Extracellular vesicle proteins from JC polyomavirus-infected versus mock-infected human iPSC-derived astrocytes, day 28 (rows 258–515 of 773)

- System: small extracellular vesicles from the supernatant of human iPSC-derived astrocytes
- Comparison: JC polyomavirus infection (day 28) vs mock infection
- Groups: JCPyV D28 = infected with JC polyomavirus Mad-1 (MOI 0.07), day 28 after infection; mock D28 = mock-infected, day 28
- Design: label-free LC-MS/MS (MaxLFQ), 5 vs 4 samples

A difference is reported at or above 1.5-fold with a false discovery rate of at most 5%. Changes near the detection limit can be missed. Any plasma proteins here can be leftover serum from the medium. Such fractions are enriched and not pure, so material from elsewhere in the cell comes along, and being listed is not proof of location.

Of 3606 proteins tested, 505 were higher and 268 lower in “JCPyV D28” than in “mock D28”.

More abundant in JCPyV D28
SRSF1 (Serine/arginine-rich splicing factor 1): 4.6x, 5/5 agree; NUCB2 (Nucleobindin-2): 4.6x, 5/5 agree; APEX1 (DNA repair nuclease/redox regulator APEX1): 4.5x, 5/5 agree; RBBP7 (Histone-binding protein RBBP7): 4.4x, 5/5 agree; SRSF3 (Serine/arginine-rich splicing factor 3): 4.4x, 5/5 agree; HNRNPD (Heterogeneous nuclear ribonucleoprotein D0): 4.3x, 5/5 agree; HNRNPF (Heterogeneous nuclear ribonucleoprotein F): 4.3x, 5/5 agree; HS2ST1 (Heparan sulfate 2-O-sulfotransferase 1): 4.2x, 5/5 agree; UBE2I (SUMO-conjugating enzyme UBC9): 4.2x, 4/4 agree; GALNT7 (N-acetylgalactosaminyltransferase 7): 4.2x, 5/5 agree; HNRNPH3 (Heterogeneous nuclear ribonucleoprotein H3): 4.1x, 5/5 agree; HNRNPA1/HNRNPA1L2 (Heterogeneous nuclear ribonucleoprotein A1): 4x, 5/5 agree; HNRNPA3 (Heterogeneous nuclear ribonucleoprotein A3): 3.9x, 5/5 agree.
U2AF2 (Splicing factor U2AF 65 kDa subunit): 3.8x, 5/5 agree; M6PR (Cation-dependent mannose-6-phosphate receptor): 3.8x, 5/5 agree; ACACA (Acetyl-CoA carboxylase 1): 3.8x, 5/5 agree; PAPSS1 (Bifunctional 3'-phosphoadenosine 5'-phosphosulfate synthase 1): 3.8x, 5/5 agree; CBX3 (Chromobox protein homolog 3): 3.7x, 5/5 agree; CEP55 (Centrosomal protein of 55 kDa): 3.7x, 5/5 agree; STAU1 (Double-stranded RNA-binding protein Staufen homolog 1): 3.7x, 5/5 agree; NCL (Nucleolin): 3.7x, 5/5 agree; HNRNPH1 (Heterogeneous nuclear ribonucleoprotein H): 3.6x, 5/5 agree; OXCT1 (Succinyl-CoA:3-ketoacid coenzyme A transferase 1, mitochondrial): 3.6x, 5/5 agree; UFL1 (E3 UFM1-protein ligase 1): 3.6x, 5/5 agree; BPNT2 (Golgi-resident adenosine 3',5'-bisphosphate 3'-phosphatase): 3.6x, 5/5 agree; RBBP4 (Histone-binding protein RBBP4): 3.6x, 5/5 agree.
ANP32A (Acidic leucine-rich nuclear phosphoprotein 32 family member A): 3.6x, 5/5 agree; RPA3 (Replication protein A 14 kDa subunit): 3.5x, 5/5 agree; SNU13 (NHP2-like protein 1): 3.5x, 5/5 agree; SDF4 (45 kDa calcium-binding protein): 3.5x, 5/5 agree; PIK3C2A (Phosphatidylinositol 4-phosphate 3-kinase C2 domain-containing subunit alpha): 3.4x, 4/4 agree; RPA2 (Replication protein A 32 kDa subunit): 3.4x, 5/5 agree; SNRPB/SNRPN (Small nuclear ribonucleoprotein-associated proteins B and B'): 3.4x, 5/5 agree; SET (Protein SET): 3.3x, 5/5 agree; HPRT1 (Hypoxanthine-guanine phosphoribosyltransferase): 3.3x, 5/5 agree; SPATS2L (SPATS2-like protein): 3.2x, 5/5 agree; FUBP1 (Far upstream element-binding protein 1): 3.2x, 5/5 agree; IKBIP (Inhibitor of nuclear factor kappa-B kinase-interacting protein): 3.2x, 5/5 agree; ANKHD1 (Ankyrin repeat and KH domain-containing protein 1): 3.2x, 5/5 agree.
TPST1 (Protein-tyrosine sulfotransferase 1): 3.2x, 3/3 agree; HDGF (Hepatoma-derived growth factor): 3.1x, 5/5 agree; DNAJC8 (DnaJ homolog subfamily C member 8): 3.1x, 5/5 agree; NUDT1 (Oxidized purine nucleoside triphosphate hydrolase): 3.1x, 5/5 agree; HMGB2 (High mobility group protein B2): 3.1x, 5/5 agree; MAN2B1 (Lysosomal alpha-mannosidase): 3.1x, 5/5 agree; STAU2 (Double-stranded RNA-binding protein Staufen homolog 2): 3x, 5/5 agree; KHSRP (Far upstream element-binding protein 2): 3x, 5/5 agree; PHF5A (PHD finger-like domain-containing protein 5A): 3x, 3/3 agree; AKAP9 (A-kinase anchor protein 9): 3x, 2/2 agree; FN3KRP (Ketosamine-3-kinase): 3x, 5/5 agree; PPAT (Amidophosphoribosyltransferase): 2.9x, 5/5 agree; PTBP1 (Polypyrimidine tract-binding protein 1): 2.9x, 5/5 agree.
FAM120A (Constitutive coactivator of PPAR-gamma-like protein 1): 2.9x, 5/5 agree; ATP6AP1 (V-type proton ATPase subunit S1): 2.9x, 5/5 agree; NOVA2 (RNA-binding protein Nova-2): 2.9x, 4/4 agree; GOLGA3 (Golgin subfamily A member 3): 2.9x, 5/5 agree; TP53RK (EKC/KEOPS complex subunit TP53RK): 2.9x, 5/5 agree; ERGIC1 (Endoplasmic reticulum-Golgi intermediate compartment protein 1): 2.9x, 5/5 agree; HNRNPK (Heterogeneous nuclear ribonucleoprotein K): 2.9x, 5/5 agree; LSM4 (U6 snRNA-associated Sm-like protein LSm4): 2.8x, 5/5 agree; PNKP (Bifunctional polynucleotide phosphatase/kinase): 2.8x, 4/4 agree; PI4K2A (Phosphatidylinositol 4-kinase type 2-alpha): 2.8x, 5/5 agree; ZW10 (Centromere/kinetochore protein zw10 homolog): 2.8x, 5/5 agree; RPS8 (Small ribosomal subunit protein eS8): 2.8x, 5/5 agree; ATP2C1 (Calcium-transporting ATPase type 2C member 1): 2.8x, 5/5 agree.
TUBG1/TUBG2 (Tubulin gamma-1 chain): 2.7x, 5/5 agree; FAM98B (Protein FAM98B): 2.7x, 5/5 agree; RPL4 (Large ribosomal subunit protein uL4): 2.6x, 5/5 agree; H3-7 (Histone H3-7): 2.6x, 5/5 agree; HADH (Hydroxyacyl-coenzyme A dehydrogenase, mitochondrial): 2.6x, 5/5 agree; MYH10 (Myosin-10): 2.6x, 5/5 agree; ERLIN1 (Erlin-1): 2.6x, 5/5 agree; PRPSAP1 (Phosphoribosyl pyrophosphate synthase-associated protein 1): 2.6x, 5/5 agree; CS (Citrate synthase, mitochondrial): 2.6x, 5/5 agree; P3H1 (Prolyl 3-hydroxylase 1): 2.6x, 5/5 agree; TUBGCP2 (Gamma-tubulin complex component 2): 2.6x, 5/5 agree; RPS24 (Small ribosomal subunit protein eS24): 2.6x, 5/5 agree; RABL3 (Rab-like protein 3): 2.6x, 5/5 agree.
TUBA4A (Tubulin alpha-4A chain): 2.6x, 5/5 agree; P3H3 (Prolyl 3-hydroxylase 3): 2.5x, 5/5 agree; USP10 (Ubiquitin carboxyl-terminal hydrolase 10): 2.5x, 5/5 agree; TRAP1 (Heat shock protein 75 kDa, mitochondrial): 2.5x, 5/5 agree; LMNA (Prelamin-A/C): 2.5x, 5/5 agree; RANGAP1 (Ran GTPase-activating protein 1): 2.5x, 5/5 agree; SYNE1 (Nesprin-1): 2.5x, 5/5 agree; HNRNPA2B1 (Heterogeneous nuclear ribonucleoproteins A2/B1): 2.5x, 5/5 agree; SF1 (Splicing factor 1): 2.5x, 5/5 agree; ACLY (ATP-citrate synthase): 2.5x, 5/5 agree; STMN1 (Stathmin): 2.5x, 5/5 agree; FXR1 (RNA-binding protein FXR1): 2.5x, 5/5 agree; STX5 (Syntaxin-5): 2.4x, 5/5 agree.
LMNB2 (Lamin-B2): 2.4x, 5/5 agree; SHMT2 (Serine hydroxymethyltransferase, mitochondrial): 2.4x, 5/5 agree; RPL6 (Large ribosomal subunit protein eL6): 2.4x, 5/5 agree; POLR2B (DNA-directed RNA polymerase II subunit RPB2): 2.4x, 5/5 agree; RPS26/RPS26P11 (Small ribosomal subunit protein eS26): 2.4x, 5/5 agree; EEF1G (Elongation factor 1-gamma): 2.4x, 5/5 agree; RPL3 (Large ribosomal subunit protein uL3): 2.4x, 5/5 agree; CTPS1 (CTP synthase 1): 2.4x, 5/5 agree; TOR1AIP1 (Torsin-1A-interacting protein 1): 2.4x, 5/5 agree; RPS6 (Small ribosomal subunit protein eS6): 2.4x, 5/5 agree; MZT1 (Mitotic-spindle organizing protein 1): 2.4x, 4/4 agree; TXNDC12 (Thioredoxin domain-containing protein 12): 2.4x, 5/5 agree; TCEA1 (Transcription elongation factor A protein 1): 2.4x, 5/5 agree.
RPL7 (Large ribosomal subunit protein uL30): 2.4x, 5/5 agree; TM9SF4 (Transmembrane 9 superfamily member 4): 2.3x, 5/5 agree; FARSB (Phenylalanine--tRNA ligase beta subunit): 2.3x, 5/5 agree; MYCBP (c-Myc-binding protein): 2.3x, 5/5 agree; CPD (Carboxypeptidase D): 2.3x, 5/5 agree; PUF60 (Poly(U)-binding-splicing factor PUF60): 2.3x, 5/5 agree; MED20 (Mediator of RNA polymerase II transcription subunit 20): 2.3x, 2/2 agree; RPS9 (Small ribosomal subunit protein uS4): 2.3x, 5/5 agree; SPTLC1 (Serine palmitoyltransferase 1): 2.3x, 5/5 agree; EMC1 (ER membrane protein complex subunit 1): 2.2x, 5/5 agree; CORO1A (Coronin-1A): 2.2x, 5/5 agree; SEC16A (Protein transport protein Sec16A): 2.2x, 5/5 agree; EIF3C/EIF3CL (Eukaryotic translation initiation factor 3 subunit C): 2.2x, 5/5 agree.
IGF2R (Cation-independent mannose-6-phosphate receptor): 2.2x, 5/5 agree; FAF1 (FAS-associated factor 1): 2.2x, 5/5 agree; ESYT2 (Extended synaptotagmin-2): 2.2x, 5/5 agree; RPL7A (Large ribosomal subunit protein eL8): 2.2x, 5/5 agree.

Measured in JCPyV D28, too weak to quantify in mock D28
TIAL1 (Nucleolysin TIAR): 5/5 replicates; SSU72 (RNA polymerase II subunit A C-terminal domain phosphatase SSU72): 4/5 replicates; TK1 (Thymidine kinase, cytosolic): 4/5 replicates; EXOSC4 (Exosome complex component RRP41): 4/5 replicates; NUDCD1 (NudC domain-containing protein 1): 4/5 replicates; BCAS2 (Pre-mRNA-splicing factor SPF27): 5/5 replicates; SAP18 (Histone deacetylase complex subunit SAP18): 5/5 replicates; SF3A1 (Splicing factor 3A subunit 1): 5/5 replicates; DAZAP1 (DAZ-associated protein 1): 4/5 replicates; KIFC1 (Kinesin-like protein KIFC1): 5/5 replicates; FUS (RNA-binding protein FUS): 4/5 replicates; TBL1XR1 (F-box-like/WD repeat-containing protein TBL1XR1): 5/5 replicates; REEP3 (Receptor expression-enhancing protein 3): 5/5 replicates; LARP7 (La-related protein 7): 4/5 replicates; SKA3 (Spindle and kinetochore-associated protein 3): 4/5 replicates; WDHD1 (WD repeat and HMG-box DNA-binding protein 1): 5/5 replicates.

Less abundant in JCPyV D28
RUFY3 (Protein RUFY3): 2.2x, 5/5 agree; CTTN (Src substrate cortactin): 2.2x, 5/5 agree; DSTN (Destrin): 2.2x, 5/5 agree; TAX1BP3 (Tax1-binding protein 3): 2.2x, 5/5 agree; MPZL1 (Myelin protein zero-like protein 1): 2.2x, 5/5 agree; FMNL2 (Formin-like protein 2): 2.2x, 5/5 agree; MFGE8 (Lactadherin): 2.2x, 5/5 agree; RHOJ (Rho-related GTP-binding protein RhoJ): 2.2x, 5/5 agree; GPC4 (Glypican-4): 2.2x, 5/5 agree; C1orf226 (Uncharacterized protein C1orf226): 2.2x, 4/4 agree; CRIP2 (Cysteine-rich protein 2): 2.2x, 5/5 agree; NTRK3 (NT-3 growth factor receptor): 2.1x, 5/5 agree; NRP2 (Neuropilin-2): 2.1x, 5/5 agree; DIP2C (Disco interacting protein 2 homolog C): 2.1x, 5/5 agree; PPFIA1 (Liprin-alpha-1): 2.1x, 5/5 agree; RIT1 (GTP-binding protein Rit1): 2.1x, 5/5 agree; RHBDF1 (Inactive rhomboid protein 1): 2.1x, 5/5 agree; CDC42EP1 (Cdc42 effector protein 1): 2.1x, 5/5 agree; HK1 (Hexokinase-1): 2.1x, 5/5 agree; DAB1 (Disabled homolog 1): 2.1x, 2/2 agree; HS3ST1 (Heparan sulfate glucosamine 3-O-sulfotransferase 1): 2.1x, 4/4 agree; PPP1R14B (Protein phosphatase 1 regulatory subunit 14B): 2.1x, 5/5 agree; VDAC1 (Non-selective voltage-gated ion channel VDAC1): 2.1x, 5/5 agree; GLIPR2 (Golgi-associated plant pathogenesis-related protein 1): 2.1x, 5/5 agree; SORBS1 (Sorbin and SH3 domain-containing protein 1): 2.1x, 5/5 agree; BANF1 (Barrier-to-autointegration factor): 2.1x, 5/5 agree; TMSB10 (Thymosin beta-10): 2.1x, 5/5 agree; NHSL1 (NHS-like protein 1): 2.1x, 5/5 agree.
CTNNB1 (Catenin beta-1): 2.1x, 5/5 agree; LLGL1 (Lethal(2) giant larvae protein homolog 1): 2x, 5/5 agree; PPP1R16A (Protein phosphatase 1 regulatory subunit 16A): 2x, 5/5 agree; IST1 (IST1 homolog): 2x, 5/5 agree; TMA7 (Translation machinery-associated protein 7): 2x, 5/5 agree; VPS28 (Vacuolar protein sorting-associated protein 28 homolog): 2x, 5/5 agree; CHMP2A (Charged multivesicular body protein 2a): 2x, 5/5 agree; CD81 (CD81 antigen): 2x, 5/5 agree; ZDHHC5 (Palmitoyltransferase ZDHHC5): 2x, 5/5 agree; CRACD (Capping protein-inhibiting regulator of actin dynamics): 2x, 5/5 agree; GNG12 (Guanine nucleotide-binding protein G(I)/G(S)/G(O) subunit gamma-12): 2x, 5/5 agree; EHBP1 (EH domain-binding protein 1): 2x, 5/5 agree; CCDC50 (Coiled-coil domain-containing protein 50): 2x, 5/5 agree; WASHC2C (WASH complex subunit 2C): 2x, 5/5 agree; GNAQ (Guanine nucleotide-binding protein G(q) subunit alpha): 2x, 5/5 agree; LRATD2 (Protein LRATD2): 2x, 5/5 agree; SMAD1 (Mothers against decapentaplegic homolog 1): 2x, 5/5 agree; NLGN2 (Neuroligin-2): 2x, 3/3 agree; NAV1 (Neuron navigator 1): 2x, 5/5 agree; RILPL1 (RILP-like protein 1): 2x, 5/5 agree; EVI5 (Ecotropic viral integration site 5 protein homolog): 2x, 5/5 agree; PLEKHA7 (Pleckstrin homology domain-containing family A member 7): 2x, 5/5 agree; ANKIB1 (Ankyrin repeat and IBR domain-containing protein 1): 2x, 5/5 agree; TOM1L2 (TOM1-like protein 2): 2x, 5/5 agree; DMD (Dystrophin): 2x, 5/5 agree; ARHGAP12 (Rho GTPase-activating protein 12): 2x, 5/5 agree; DMWD (Dystrophia myotonica WD repeat-containing protein): 1.9x, 3/3 agree; CD99L2 (CD99 antigen-like protein 2): 1.9x, 3/3 agree.
AHNAK2 (Protein AHNAK2): 1.9x, 5/5 agree; GNG10 (Guanine nucleotide-binding protein G(I)/G(S)/G(O) subunit gamma-10): 1.9x, 5/5 agree; SH3BGRL3 (SH3 domain-binding glutamic acid-rich-like protein 3): 1.9x, 5/5 agree; SCOC (Short coiled-coil protein): 1.9x, 5/5 agree; DYSF (Dysferlin): 1.9x, 5/5 agree; EFNB1 (Ephrin-B1): 1.9x, 5/5 agree; MARCKS (Myristoylated alanine-rich C-kinase substrate): 1.9x, 5/5 agree; BAIAP2 (BAR/IMD domain-containing adapter protein 2): 1.9x, 5/5 agree; PTPRF (Receptor-type tyrosine-protein phosphatase F): 1.9x, 5/5 agree; WASF2 (Actin-binding protein WASF2): 1.9x, 5/5 agree; PPP2R5D (Serine/threonine-protein phosphatase 2A 56 kDa regulatory subunit delta isoform): 1.9x, 5/5 agree; ILK (Scaffold protein ILK): 1.9x, 5/5 agree; PLEKHO1 (Pleckstrin homology domain-containing family O member 1): 1.9x, 5/5 agree; SCRN1 (Secernin-1): 1.9x, 5/5 agree; PTPRE (Receptor-type tyrosine-protein phosphatase epsilon): 1.9x, 5/5 agree; SRGAP2 (SLIT-ROBO Rho GTPase-activating protein 2): 1.9x, 5/5 agree; PAG1 (Phosphoprotein associated with glycosphingolipid-enriched microdomains 1): 1.9x, 5/5 agree; PLXNA1 (Plexin-A1): 1.9x, 5/5 agree; RASA3 (Ras GTPase-activating protein 3): 1.9x, 5/5 agree; WWP1 (NEDD4-like E3 ubiquitin-protein ligase WWP1): 1.9x, 3/3 agree; DDR1 (Epithelial discoidin domain-containing receptor 1): 1.9x, 5/5 agree; JAM2 (Junctional adhesion molecule B): 1.9x, 5/5 agree; YES1 (Tyrosine-protein kinase Yes): 1.9x, 5/5 agree; GPC1 (Glypican-1): 1.9x, 5/5 agree; RAB34 (Ras-related protein Rab-34): 1.9x, 5/5 agree; TMSB4X (Thymosin beta-4): 1.9x, 5/5 agree; SNX12 (Sorting nexin-12): 1.9x, 5/5 agree; DDAH1 (N(G),N(G)-dimethylarginine dimethylaminohydrolase 1): 1.9x, 5/5 agree.
TNIK (TRAF2 and NCK-interacting protein kinase): 1.9x, 5/5 agree; CYFIP2 (Cytoplasmic FMR1-interacting protein 2): 1.9x, 5/5 agree; BROX (BRO1 domain-containing protein BROX): 1.9x, 5/5 agree; RGS19 (Regulator of G-protein signaling 19): 1.9x, 5/5 agree; WDR48 (WD repeat-containing protein 48): 1.9x, 5/5 agree; ERBB2 (Receptor tyrosine-protein kinase erbB-2): 1.9x, 5/5 agree; CHMP2B (Charged multivesicular body protein 2b): 1.9x, 5/5 agree; TOLLIP (Toll-interacting protein): 1.9x, 5/5 agree; LRSAM1 (E3 ubiquitin-protein ligase LRSAM1): 1.8x, 5/5 agree; SH2B1 (SH2B adapter protein 1): 1.8x, 3/3 agree; S100A16 (Protein S100-A16): 1.8x, 5/5 agree; FAH (Fumarylacetoacetase): 1.8x, 5/5 agree; RHOC (Rho-related GTP-binding protein RhoC): 1.8x, 5/5 agree; SCRIB (Protein scribble homolog): 1.8x, 5/5 agree; FAM171A2 (Protein FAM171A2): 1.8x, 5/5 agree; ATAT1 (Alpha-tubulin N-acetyltransferase 1): 1.8x, 5/5 agree; EZR (Ezrin): 1.8x, 5/5 agree; UBAP1 (Ubiquitin-associated protein 1): 1.8x, 4/4 agree; KIAA1549L (UPF0606 protein KIAA1549L): 1.8x, 4/4 agree; ENSA (Alpha-endosulfine): 1.8x, 5/5 agree; PLCB1 (1-phosphatidylinositol 4,5-bisphosphate phosphodiesterase beta-1): 1.8x, 5/5 agree; CHMP5 (Charged multivesicular body protein 5): 1.8x, 5/5 agree; VPS37B (Vacuolar protein sorting-associated protein 37B): 1.8x, 5/5 agree; CHMP4A (Charged multivesicular body protein 4a): 1.8x, 5/5 agree; BRK1 (Protein BRICK1): 1.8x, 5/5 agree; PHPT1 (14 kDa phosphohistidine phosphatase): 1.8x, 5/5 agree; CALD1 (Caldesmon 1): 1.8x, 5/5 agree; PLXNB2 (Plexin-B2): 1.8x, 5/5 agree.
ADAM17 (Disintegrin and metalloproteinase domain-containing protein 17): 1.8x, 5/5 agree; ADAM10 (Disintegrin and metalloproteinase domain-containing protein 10): 1.8x, 5/5 agree; CHMP3 (Charged multivesicular body protein 3): 1.8x, 5/5 agree; PLXNB1 (Plexin-B1): 1.8x, 5/5 agree; RASA2 (Ras GTPase-activating protein 2): 1.8x, 4/4 agree; NAXE (NAD(P)H-hydrate epimerase): 1.8x, 5/5 agree; ABI1 (Abl interactor 1): 1.8x, 5/5 agree; SHROOM3 (Protein Shroom3): 1.8x, 4/4 agree; UBTD1 (Ubiquitin domain-containing protein 1): 1.8x, 5/5 agree.